## Deubiquitinase probe capture in MCF-7 human breast cancer cell lysate treated with compound 25 at 250 µM

This experiment tests which deubiquitinases (DUBs) a covalent, cysteine-targeting compound engages among the enzymes present in a human cell lysate. MCF-7 lysate was treated with compound 25 or solvent before adding an HA-tagged ubiquitin probe with a propargylamide warhead, which reacts mainly with catalytically competent DUB cysteines. Labelled enzymes were then isolated by anti-HA pull-down. Reduced recovery means the compound has blocked that enzyme's active site.

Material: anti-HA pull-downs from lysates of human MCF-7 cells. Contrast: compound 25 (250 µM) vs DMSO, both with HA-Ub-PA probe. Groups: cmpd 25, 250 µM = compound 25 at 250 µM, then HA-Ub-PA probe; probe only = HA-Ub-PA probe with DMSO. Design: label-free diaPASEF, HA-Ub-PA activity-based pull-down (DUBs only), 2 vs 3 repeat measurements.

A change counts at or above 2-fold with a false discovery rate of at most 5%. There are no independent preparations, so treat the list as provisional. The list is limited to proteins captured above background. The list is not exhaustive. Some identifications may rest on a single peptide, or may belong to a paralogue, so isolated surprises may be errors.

Of 40 proteins tested, none was higher and 1 lower in “cmpd 25, 250 µM” than in “probe only”.

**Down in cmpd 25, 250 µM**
• USP5 [9.1-fold, q=1e-05]

At this high concentration USP5 lost probe capture, and the loss is deeper than at 100 µM. This points to a dose-dependent action on USP5. Because the assay uses lysate, it does not address whether the compound reaches USP5 inside living cells. The replicates are technical repeats, not independent biological samples.